**Proteome of human 22Rv1 prostate cancer cells (1 to 248 of 6717)**

22Rv1 is a human prostate carcinoma line derived from a localized tumour. It expresses the androgen receptor, the transcription factor that drives most prostate cancers. Whole-cell lysates of cells grown in minimum essential medium with fetal bovine serum were analysed by data-independent label-free mass spectrometry.

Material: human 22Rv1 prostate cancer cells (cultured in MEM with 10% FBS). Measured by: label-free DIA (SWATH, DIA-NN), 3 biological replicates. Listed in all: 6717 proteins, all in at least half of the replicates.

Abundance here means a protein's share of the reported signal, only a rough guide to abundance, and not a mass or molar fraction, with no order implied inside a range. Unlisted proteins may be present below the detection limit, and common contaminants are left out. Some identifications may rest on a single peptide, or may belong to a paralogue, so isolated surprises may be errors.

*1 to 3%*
Actin, cytoplasmic 1 (ACTB/ACTG1) [P60709]
Glyceraldehyde-3-phosphate dehydrogenase (GAPDH) [P04406]
Endoplasmin (HSP90B1) [P14625]

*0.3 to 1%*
ATP synthase F(1) complex subunit alpha, mitochondrial (ATP5F1A) [P25705]
Cofilin-1 (CFL1) [P23528]
Creatine kinase B-type (CKB) [P12277]
Putative elongation factor 1-alpha-like 3 (EEF1A1P5) [Q5VTE0]
Alpha-enolase (ENO1) [P06733]
Histone H2A type 2-B (H2AC21) [Q8IUE6]
Histone H2B type 1-K (H2BC12/H2BC12L/H2BC5/…) [O60814]
Histone H4 (H4C1) [P62805]
Heat shock protein HSP 90-alpha (HSP90AA1) [P07900]
Heat shock protein HSP 90-beta (HSP90AB1) [P08238]
Endoplasmic reticulum chaperone BiP (HSPA5) [P11021]
Heat shock cognate 71 kDa protein (HSPA8) [P11142]
60 kDa heat shock protein, mitochondrial (HSPD1) [P10809]
10 kDa heat shock protein, mitochondrial (HSPE1) [P61604]
Isocitrate dehydrogenase [NADP] cytoplasmic (IDH1) [O75874]
L-lactate dehydrogenase A chain (LDHA) [P00338]
L-lactate dehydrogenase B chain (LDHB) [P07195]
Malate dehydrogenase, mitochondrial (MDH2) [P40926]
Macrophage migration inhibitory factor (MIF) [P14174]
Nucleoside diphosphate kinase A (NME1) [P15531]
Nucleoside diphosphate kinase B (NME2) [P22392]
Profilin-1 (PFN1) [P07737]
Peptidyl-prolyl cis-trans isomerase A (PPIA) [P62937]
Peptidyl-prolyl cis-trans isomerase B (PPIB) [P23284]
Peroxiredoxin-1 (PRDX1) [Q06830]
Peroxiredoxin-2 (PRDX2) [P32119]
GTP-binding nuclear protein Ran (RAN) [P62826]
Ubiquitin-ribosomal protein eS31 fusion protein (RPS27A) [P62979]
ADP/ATP translocase 2 (SLC25A5) [P05141]
Triosephosphate isomerase (TPI1) [P60174]
Tubulin alpha-1C chain (TUBA1C) [Q9BQE3]
Tubulin alpha-4A chain (TUBA4A) [P68366]
Tubulin beta-4B chain (TUBB4B) [P68371]
14-3-3 protein epsilon (YWHAE) [P62258]
14-3-3 protein zeta/delta (YWHAZ) [P63104]

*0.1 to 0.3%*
ATP-citrate synthase (ACLY) [P53396]
Aldehyde dehydrogenase family 3 member A2 (ALDH3A2) [P51648]
Fructose-bisphosphate aldolase A (ALDOA) [P04075]
Adenine phosphoribosyltransferase (APRT) [P07741]
ADP-ribosylation factor 1 (ARF1) [P84077]
ATP synthase F(1) complex subunit beta, mitochondrial (ATP5F1B) [P06576]
ATP synthase F(0) complex subunit g, mitochondrial (ATP5MG) [O75964]
ATP synthase peripheral stalk subunit OSCP, mitochondrial (ATP5PO) [P48047]
Calreticulin (CALR) [P27797]
Calnexin (CANX) [P27824]
Cerebellin-4 (CBLN4) [Q9NTU7]
T-complex protein 1 subunit gamma (CCT3) [P49368]
T-complex protein 1 subunit eta (CCT7) [Q99832]
T-complex protein 1 subunit theta (CCT8) [P50990]
Vacuolar fusion protein CCZ1 homolog B (CCZ1B/CCZ1) [P86790]
Creatine kinase U-type, mitochondrial (CKMT1A) [P12532]
Chloride intracellular channel protein 1 (CLIC1) [O00299]
Clathrin heavy chain 1 (CLTC) [Q00610]
Citrate synthase, mitochondrial (CS) [O75390]
Cytochrome c (CYCS) [P99999]
D-dopachrome decarboxylase (DDT) [P30046]
Spliceosome RNA helicase DDX39B (DDX39B) [Q13838]
Delta(3,5)-Delta(2,4)-dienoyl-CoA isomerase, mitochondrial (ECH1) [Q13011]
Elongation factor 1-gamma (EEF1G) [P26641]
Elongation factor 2 (EEF2) [P13639]
Eukaryotic initiation factor 4A-I (EIF4A1) [P60842]
Eukaryotic translation initiation factor 5A-1 (EIF5A) [P63241]
Fatty acid synthase (FASN) [P49327]
Ubiquitin-like FUBI-ribosomal protein eS30 fusion protein (FAU) [P62861]
Fumarate hydratase, mitochondrial (FH) [P07954]
Gem-associated protein 4 (GEMIN4) [P57678]
Lactoylglutathione lyase (GLO1) [Q04760]
Glucose-6-phosphate isomerase (GPI) [P06744]
Histone H1.2 (H1-2) [P16403]
Histone H1.5 (H1-5) [P16401]
Histone H2A type 1 (H2AC11/H2AC7/H2AC20/…) [P0C0S8]
Histone H3.3 (H3-3A) [P84243]
Adenosine 5'-monophosphoramidase HINT1 (HINT1) [P49773]
Heterogeneous nuclear ribonucleoprotein A1 (HNRNPA1) [P09651]
Heterogeneous nuclear ribonucleoproteins A2/B1 (HNRNPA2B1) [P22626]
Heterogeneous nuclear ribonucleoprotein D0 (HNRNPD) [Q14103]
Heterogeneous nuclear ribonucleoprotein K (HNRNPK) [P61978]
Heterogeneous nuclear ribonucleoprotein U (HNRNPU) [Q00839]
Stress-70 protein, mitochondrial (HSPA9) [P38646]
Heat shock protein beta-1 (HSPB1) [P04792]
Inosine-5'-monophosphate dehydrogenase 2 (IMPDH2) [P12268]
Lon protease homolog, mitochondrial (LONP1) [P36776]
Malate dehydrogenase, cytoplasmic (MDH1) [P40925]
Cytochrome c oxidase subunit 2 (MT-CO2) [P00403]
NAD(P)H-hydrate epimerase (NAXE) [Q8NCW5]
Nucleolin (NCL) [P19338]
Non-POU domain-containing octamer-binding protein (NONO) [Q15233]
Nucleophosmin (NPM1) [P06748]
Protein disulfide-isomerase (P4HB) [P07237]
Proliferation-associated protein 2G4 (PA2G4) [Q9UQ80]
Parkinson disease protein 7 (PARK7) [Q99497]
Poly(rC)-binding protein 2 (PCBP2) [Q15366]
Proliferating cell nuclear antigen (PCNA) [P12004]
Protein disulfide-isomerase A3 (PDIA3) [P30101]
Protein disulfide-isomerase A4 (PDIA4) [P13667]
Phosphatidylethanolamine-binding protein 1 (PEBP1) [P30086]
Phosphoglycerate mutase 1 (PGAM1) [P18669]
6-phosphogluconate dehydrogenase, decarboxylating (PGD) [P52209]
Phosphoglycerate kinase 1 (PGK1) [P00558]
Prohibitin 1 (PHB1) [P35232]
Prohibitin-2 (PHB2) [Q99623]
Pyruvate kinase PKM (PKM) [P14618]
Inorganic pyrophosphatase 2, mitochondrial (PPA2) [Q9H2U2]
Thioredoxin-dependent peroxide reductase, mitochondrial (PRDX3) [P30048]
Peroxiredoxin-5, mitochondrial (PRDX5) [P30044]
Peroxiredoxin-6 (PRDX6) [P30041]
Prothymosin alpha (PTMA) [P06454]
Ras-related protein Rab-14 (RAB14) [P61106]
Ras-related protein Rab-4A (RAB4A) [P20338]
Ras-related protein Rab-5B (RAB5B) [P61020]
Ras-related protein Rab-7a (RAB7A) [P51149]
Small ribosomal subunit protein RACK1 (RACK1) [P63244]
Large ribosomal subunit protein uL1 (RPL10A) [P62906]
Large ribosomal subunit protein uL11 (RPL12) [P30050]
Large ribosomal subunit protein eL13 (RPL13) [P26373]
Large ribosomal subunit protein uL13 (RPL13A) [P40429]
Large ribosomal subunit protein eL15 (RPL15) [P61313]
Large ribosomal subunit protein eL18 (RPL18) [Q07020]
Large ribosomal subunit protein eL22 (RPL22) [P35268]
Large ribosomal subunit protein uL14 (RPL23) [P62829]
Large ribosomal subunit protein uL24 (RPL26) [P61254]
Large ribosomal subunit protein eL27 (RPL27) [P61353]
Large ribosomal subunit protein uL15 (RPL27A) [P46776]
Large ribosomal subunit protein eL28 (RPL28) [P46779]
Large ribosomal subunit protein eL34 (RPL34) [P49207]
Large ribosomal subunit protein uL29 (RPL35) [P42766]
Large ribosomal subunit protein eL33 (RPL35A) [P18077]
Large ribosomal subunit protein uL4 (RPL4) [P36578]
Large ribosomal subunit protein eL6 (RPL6) [Q02878]
Large ribosomal subunit protein uL30 (RPL7) [P18124]
Large ribosomal subunit protein uL2 (RPL8) [P62917]
Large ribosomal subunit protein uL6 (RPL9) [P32969]
Large ribosomal subunit protein uL10 (RPLP0) [P05388]
Small ribosomal subunit protein eS10 (RPS10) [P46783]
Small ribosomal subunit protein uS17 (RPS11) [P62280]
Small ribosomal subunit protein uS15 (RPS13) [P62277]
Small ribosomal subunit protein uS8 (RPS15A) [P62244]
Small ribosomal subunit protein uS9 (RPS16) [P62249]
Small ribosomal subunit protein uS13 (RPS18) [P62269]
Small ribosomal subunit protein eS19 (RPS19) [P39019]
Small ribosomal subunit protein uS5 (RPS2) [P15880]
Small ribosomal subunit protein eS25 (RPS25) [P62851]
Small ribosomal subunit protein eS26 (RPS26) [P62854]
Small ribosomal subunit protein uS3 (RPS3) [P23396]
Small ribosomal subunit protein eS1 (RPS3A) [P61247]
Small ribosomal subunit protein eS4, X isoform (RPS4X) [P62701]
Small ribosomal subunit protein eS6 (RPS6) [P62753]
Small ribosomal subunit protein eS7 (RPS7) [P62081]
Small ribosomal subunit protein eS8 (RPS8) [P62241]
Small ribosomal subunit protein uS4 (RPS9) [P46781]
Small ribosomal subunit protein uS2 (RPSA) [P08865]
Protein SET (SET) [Q01105]
Serine hydroxymethyltransferase, mitochondrial (SHMT2) [P34897]
Solute carrier family 25 member 3 (SLC25A3) [Q00325]
Small nuclear ribonucleoprotein-associated proteins B and B' (SNRPB) [P14678]
Serine/arginine-rich splicing factor 6 (SRSF6) [Q13247]
Transgelin-2 (TAGLN2) [P37802]
Transaldolase (TALDO1) [P37837]
Transketolase (TKT) [P29401]
Tubulin beta chain (TUBB) [P07437]
Thioredoxin (TXN) [P10599]
Ubiquitin-conjugating enzyme E2 N (UBE2N) [P61088]
Non-selective voltage-gated ion channel VDAC1 (VDAC1) [P21796]
Non-selective voltage-gated ion channel VDAC2 (VDAC2) [P45880]
X-ray repair cross-complementing protein 5 (XRCC5) [P13010]
X-ray repair cross-complementing protein 6 (XRCC6) [P12956]
14-3-3 protein gamma (YWHAG) [P61981]
Zinc finger protein 324A (ZNF324/ZNF324B) [O75467]

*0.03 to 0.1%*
Alpha-actinin-4 (ACTN4) [O43707]
Adenosylhomocysteinase (AHCY) [P23526]
Adenylate kinase 2, mitochondrial (AK2) [P54819]
4-trimethylaminobutyraldehyde dehydrogenase (ALDH9A1) [P49189]
Acidic leucine-rich nuclear phosphoprotein 32 family member A (ANP32A) [P39687]
ATP synthase F(1) complex subunit gamma, mitochondrial (ATP5F1C) [P36542]
T-complex protein 1 subunit beta (CCT2) [P78371]
T-complex protein 1 subunit delta (CCT4) [P50991]
Cyclin-dependent kinase 1 (CDK1) [P06493]
Cytochrome c oxidase subunit 4 isoform 1, mitochondrial (COX4I1) [P13073]
Cytochrome c1, heme protein, mitochondrial (CYC1) [P08574]
Probable ATP-dependent RNA helicase DDX5 (DDX5) [P17844]
Dihydrolipoyllysine-residue succinyltransferase component of 2-oxoglutarate dehydrogenase complex, mitochondrial (DLST) [P36957]
Dihydropyrimidinase-related protein 2 (DPYSL2) [Q16555]
Elongation factor 1-beta (EEF1B2) [P24534]
Elongation factor 1-delta (EEF1D) [P29692]
Endoplasmic reticulum resident protein 29 (ERP29) [P30040]
Electron transfer flavoprotein subunit beta (ETFB) [P38117]
Farnesyl pyrophosphate synthase (FDPS) [P14324]
Peptidyl-prolyl cis-trans isomerase FKBP4 (FKBP4) [Q02790]
Neutral alpha-glucosidase AB (GANAB) [Q14697]
Rab GDP dissociation inhibitor beta (GDI2) [P50395]
Aspartate aminotransferase, mitochondrial (GOT2) [P00505]
Glutathione reductase, mitochondrial (GSR) [P00390]
Heterogeneous nuclear ribonucleoprotein A0 (HNRNPA0) [Q13151]
Heterogeneous nuclear ribonucleoprotein M (HNRNPM) [P52272]
3-hydroxyacyl-CoA dehydrogenase type-2 (HSD17B10) [Q99714]
Peroxisomal multifunctional enzyme type 2 (HSD17B4) [P51659]
Hypoxia up-regulated protein 1 (HYOU1) [Q9Y4L1]
Melanoma-associated antigen 4 (MAGEA4) [P43358]
Myosin-9 (MYH9) [P35579]
Nuclear autoantigenic sperm protein (NASP) [P49321]
Nuclear transport factor 2 (NUTF2) [P61970]
Polyadenylate-binding protein 1 (PABPC1) [P11940]
Platelet-activating factor acetylhydrolase IB subunit alpha1 (PAFAH1B3) [Q15102]
Bifunctional phosphoribosylaminoimidazole carboxylase/phosphoribosylaminoimidazole succinocarboxamide synthetase (PAICS) [P22234]
Poly [ADP-ribose] polymerase 1 (PARP1) [P09874]
Poly(rC)-binding protein 1 (PCBP1) [Q15365]
Protein disulfide-isomerase A6 (PDIA6) [Q15084]
D-3-phosphoglycerate dehydrogenase (PHGDH) [O43175]
DNA polymerase delta catalytic subunit (POLD1) [P28340]
Proteasome subunit alpha type-1 (PSMA1) [P25786]
Proteasome activator complex subunit 1 (PSME1) [Q06323]
Polypyrimidine tract-binding protein 1 (PTBP1) [P26599]
Histone-binding protein RBBP7 (RBBP7) [Q16576]
Large ribosomal subunit protein uL16 (RPL10) [P27635]
Large ribosomal subunit protein uL5 (RPL11) [P62913]
Large ribosomal subunit protein eL14 (RPL14) [P50914]
Large ribosomal subunit protein uL22 (RPL17) [P18621]
Large ribosomal subunit protein eL19 (RPL19) [P84098]
Large ribosomal subunit protein eL21 (RPL21) [P46778]
Large ribosomal subunit protein eL24 (RPL24) [P83731]
Large ribosomal subunit protein uL3 (RPL3) [P39023]
Large ribosomal subunit protein eL31 (RPL31) [P62899]
Large ribosomal subunit protein uL18 (RPL5) [P46777]
Large ribosomal subunit protein eL8 (RPL7A) [P62424]
Large ribosomal subunit protein P2 (RPLP2) [P05387]
Dolichyl-diphosphooligosaccharide--protein glycosyltransferase subunit 1 (RPN1) [P04843]
Small ribosomal subunit protein eS12 (RPS12) [P25398]
Small ribosomal subunit protein uS11 (RPS14) [P62263]
Small ribosomal subunit protein uS10 (RPS20) [P60866]
Small ribosomal subunit protein eS28 (RPS28) [P62857]
Sterol carrier protein 2 (SCP2) [P22307]
ADP/ATP translocase 3 (SLC25A6) [P12236]
Small nuclear ribonucleoprotein Sm D1 (SNRPD1) [P62314]
Small nuclear ribonucleoprotein Sm D3 (SNRPD3) [P62318]
Small nuclear ribonucleoprotein E (SNRPE) [P62304]
Serine/arginine-rich splicing factor 2 (SRSF2) [Q01130]
Serine/arginine-rich splicing factor 3 (SRSF3) [P84103]
Stress-induced-phosphoprotein 1 (STIP1) [P31948]
Transferrin receptor protein 1 (TFRC) [P02786]
Heat shock protein 75 kDa, mitochondrial (TRAP1) [Q12931]
Transcription intermediary factor 1-beta (TRIM28) [Q13263]
Elongation factor Tu, mitochondrial (TUFM) [P49411]
Thioredoxin domain-containing protein 17 (TXNDC17) [Q9BRA2]
Cytochrome b-c1 complex subunit 9 (UQCR10) [Q9UDW1]
Transitional endoplasmic reticulum ATPase (VCP) [P55072]

The top of the list is dominated by glycolytic enzymes, cytoskeletal proteins and chaperones, including the ER chaperones endoplasmin and BiP. Creatine kinase B and macrophage migration inhibitory factor rank unusually high. The androgen receptor is detected, but at low abundance.